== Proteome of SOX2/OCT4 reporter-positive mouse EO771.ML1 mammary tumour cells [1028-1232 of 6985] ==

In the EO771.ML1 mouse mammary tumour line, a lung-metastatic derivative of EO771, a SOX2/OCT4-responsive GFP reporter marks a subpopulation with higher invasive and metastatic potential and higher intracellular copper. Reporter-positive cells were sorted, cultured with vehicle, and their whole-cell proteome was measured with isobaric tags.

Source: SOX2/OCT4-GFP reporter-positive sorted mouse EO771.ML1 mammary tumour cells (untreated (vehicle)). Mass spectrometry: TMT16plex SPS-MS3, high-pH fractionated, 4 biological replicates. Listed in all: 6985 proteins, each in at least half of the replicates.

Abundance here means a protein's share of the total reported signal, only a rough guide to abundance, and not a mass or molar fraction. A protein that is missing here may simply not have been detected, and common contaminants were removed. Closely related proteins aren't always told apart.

  Eif4b | 0.025%
  Ctsd | 0.025%
  Zyx | 0.025%
  Slc25a3 | 0.025%
  Nup160 | 0.025%
  Rnmt | 0.025%
  Acot9 | 0.025%
  Usp19 | 0.025%
  Slc12a2 | 0.025%
  Tardbp | 0.025%
  Srsf3 | 0.025%
  Stk10 | 0.025%
  RTRAF | 0.025%
  Stat3 | 0.025%
  Ncoa4 | 0.025%
  Aimp2 | 0.025%
  Atad3a | 0.025%
  Abcb1b | 0.024%
  Hmga1 | 0.024%
  Psma6 | 0.024%
  Suz12 | 0.024%
  Rps24 | 0.024%
  Champ1 | 0.024%
  Lman1 | 0.024%
  Raph1 | 0.024%
  Luc7l2 | 0.024%
  Rpl8 | 0.024%
  Tmod3 | 0.024%
  Swap70 | 0.024%
  Ppp1r7 | 0.024%
  Atp6v1b2 | 0.024%
  Hmmr | 0.024%
  Ppp2r5d | 0.024%
  Rpl34 | 0.024%
  Acat1 | 0.024%
  Psph | 0.024%
  1190005F20Rik | 0.024%
  Nbas | 0.024%
  Acadl | 0.024%
  Mprip | 0.024%
  Ppp2r2a | 0.024%
  Rpl28 | 0.024%
  Exosc10 | 0.024%
  Psma4 | 0.024%
  Pxdn | 0.024%
  Fmnl3 | 0.024%
  Itsn2 | 0.024%
  Slc25a13 | 0.024%
  Uap1l1 | 0.024%
  Hadhb | 0.024%
  Ints6 | 0.024%
  Crnkl1 | 0.024%
  Gaa | 0.024%
  Ankle2 | 0.024%
  Ncbp1 | 0.024%
  Xpo4 | 0.024%
  Agl | 0.024%
  Atl3 | 0.024%
  Inppl1 | 0.024%
  Tnpo1 | 0.024%
  Prps1l3 | 0.024%
  Ptcd3 | 0.024%
  Iqgap3 | 0.024%
  Niban1 | 0.024%
  Nsd2 | 0.024%
  Espl1 | 0.024%
  Tsr1 | 0.024%
  Rae1 | 0.024%
  Mta1 | 0.024%
  Sacm1l | 0.024%
  Prmt5 | 0.024%
  Cbx3 | 0.024%
  Wdr36 | 0.024%
  Coro1c | 0.024%
  Farp1 | 0.024%
  Ccdc93 | 0.024%
  Fhod1 | 0.024%
  Aak1 | 0.024%
  Prdx5 | 0.024%
  Nup54 | 0.024%
  Smu1 | 0.024%
  Akr1a1 | 0.024%
  Poldip3 | 0.024%
  Srsf4 | 0.023%
  Tnpo2 | 0.023%
  Ddx54 | 0.023%
  Ube3c | 0.023%
  Slc12a4 | 0.023%
  Nmt2 | 0.023%
  Dync1li2 | 0.023%
  Bysl | 0.023%
  Snx6 | 0.023%
  Pcyt2 | 0.023%
  Vps26a | 0.023%
  Vat1 | 0.023%
  Cd63 | 0.023%
  Xpot | 0.023%
  Rbm28 | 0.023%
  Kdm3a | 0.023%
  Utp6 | 0.023%
  Nol10 | 0.023%
  Rabggta | 0.023%
  Pxn | 0.023%
  Erp44 | 0.023%
  Acaa1a | 0.023%
  Rpa1 | 0.023%
  Prkcd | 0.023%
  Cdc73 | 0.023%
  Pogz | 0.023%
  Pck2 | 0.023%
  Trap1 | 0.023%
  Ywhaq | 0.023%
  Snx5 | 0.023%
  Mdc1 | 0.023%
  Gcsh | 0.023%
  Clasp2 | 0.023%
  Vapb | 0.023%
  Dhx37 | 0.023%
  Acads | 0.023%
  Alyref | 0.023%
  Cdc42 | 0.023%
  Vbp1 | 0.023%
  Sparc | 0.023%
  Fndc3b | 0.023%
  Dhrs7 | 0.023%
  Eif3f | 0.023%
  Jmjd1c | 0.023%
  Papola | 0.023%
  Igf2bp2 | 0.023%
  Ppp6c | 0.023%
  Nckap1l | 0.023%
  Zc3h18 | 0.023%
  Rad21 | 0.023%
  Rbm17 | 0.023%
  Ptpn6 | 0.023%
  Pold1 | 0.023%
  Rps7 | 0.023%
  Pi4ka | 0.023%
  Kif13b | 0.023%
  Vps53 | 0.023%
  Cops5 | 0.023%
  Psma3 | 0.023%
  Rnpep | 0.023%
  Osbp | 0.023%
  Got1 | 0.023%
  Gpx4 | 0.022%
  Cherp | 0.022%
  Eif2ak4 | 0.022%
  Rfc1 | 0.022%
  Otub1 | 0.022%
  Inf2 | 0.022%
  Abcc1 | 0.022%
  Racgap1 | 0.022%
  Rac1 | 0.022%
  Zc3h15 | 0.022%
  Cmas | 0.022%
  Rpl27a | 0.022%
  Slfn9 | 0.022%
  Celf1 | 0.022%
  Rpl24 | 0.022%
  Ephx1 | 0.022%
  Srpk1 | 0.022%
  Golga4 | 0.022%
  Mrpl1 | 0.022%
  Xab2 | 0.022%
  Ube2o | 0.022%
  Gpatch8 | 0.022%
  Sin3a | 0.022%
  Tpm1 | 0.022%
  Txndc5 | 0.022%
  Dock9 | 0.022%
  Knl1 | 0.022%
  Ifih1 | 0.022%
  Nudcd1 | 0.022%
  Mtcl2 | 0.022%
  Strn3 | 0.022%
  Daam1 | 0.022%
  Cab39 | 0.022%
  Ankrd17 | 0.022%
  Helb | 0.022%
  Syne3 | 0.022%
  Sntb2 | 0.022%
  Rcc1 | 0.022%
  Ppfia1 | 0.022%
  Nmt1 | 0.022%
  Sec24b | 0.022%
  Myo18a | 0.022%
  Utp4 | 0.022%
  Arfgap3 | 0.022%
  Ampd3 | 0.022%
  Farsa | 0.022%
  Rps6ka4 | 0.022%
  Ybx3 | 0.022%
  Pcca | 0.022%
  Mycbp2 | 0.022%
  Epha2 | 0.022%
  Ywhab | 0.022%
  Ermp1 | 0.022%
  Raly | 0.022%
  Nedd4l | 0.022%
  Ttc1 | 0.022%
  Tsnax | 0.022%
  Rplp2 | 0.022%
  Aatf | 0.022%
  Spp1 | 0.022%